# Rattus norvegicus H2ax (Histone H2A) [D3ZXP3]

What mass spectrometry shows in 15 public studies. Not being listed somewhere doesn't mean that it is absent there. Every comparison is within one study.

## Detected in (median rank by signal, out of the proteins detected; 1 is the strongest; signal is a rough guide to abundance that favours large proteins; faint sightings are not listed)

- atrial cardiomyocytes; no. 3 of 4400 (1 study)
- bone marrow mesenchymal stromal cells; no. 7 of 7300 (1 study)
- submandibular gland; no. 12 of 4700 (1 study)
- blood; no. 12 of 1400 (1 study)
- NR8383 cells; no. 84 of 6000 (1 study)
- biotube graft; no. 52 of 1600 (1 study)
- INS-1E cells; no. 170 of 10000 (1 study)
- testis; no. 380 of 4400 (2 studies, 350 to 410)
- lung; no. 580 of 5100 (1 study)
- cardiomyocyte-neuron co-culture; no. 530 of 2500 (1 study)
- PC12 cells; no. 960 of 3900 (1 study)
- kidney; no. 1100 of 3800 (2 studies, 970 to 1200)
- skeletal muscle; no. 1100 of 3400 (1 study)
- cardiomyocytes; no. 1700 of 4000 (1 study)

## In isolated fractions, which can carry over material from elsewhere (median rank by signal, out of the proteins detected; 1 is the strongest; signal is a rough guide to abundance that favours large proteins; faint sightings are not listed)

- INS-1E cells, cytoplasm; no. 110 of 6800 (1 study)
- INS-1E cells, nucleus; no. 150 of 9300 (1 study)
- INS-1E cells, membranes; no. 260 of 9300 (1 study)
- liver, microsomes; no. 350 of 5400 (1 study)

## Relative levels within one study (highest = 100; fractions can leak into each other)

- testis 100, lung 58, skeletal muscle 29, kidney 27
- fractions of INS-1E cells: nucleus 100, cytoplasm 96, whole 51, membranes 41

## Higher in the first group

- angiotumoroids of primary rat breast tumor cells co-cultured with adipose-derived microvascular fragments in low-attachment culture vs spheroids of primary rat breast tumor cells grown in low-attachment culture; angiotumoroid (tumor cells plus microvascular fragments) vs tumor cell spheroid: 4.5x (n=4)
- angiotumoroids of primary rat breast tumor cells co-cultured with adipose-derived microvascular fragments in low-attachment culture vs spheroids of rat adipose-derived microvascular fragments grown in low-attachment culture; angiotumoroid (tumor cells plus microvascular fragments) vs microvascular fragment spheroid: 1.9x (n=4)
- primary cells from DMBA-induced mammary tumours of female Wistar rats, expanded in culture; 3D spheroid culture vs 2D monolayer culture: 5.8x (n=5)

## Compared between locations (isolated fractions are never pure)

- Rattus norvegicus INS-1E cells; membrane fraction vs total lysate: 1.5x lower (n=3)
- Rattus norvegicus INS-1E cells; nucleus vs total lysate: 1.9x higher (n=3)
- Rattus norvegicus; lung vs kidney: 2x higher (n=4)
- Rattus norvegicus; testis vs kidney: 3.8x higher (n=4)
- Rattus norvegicus; testis vs liver: 3.1x higher (n=3)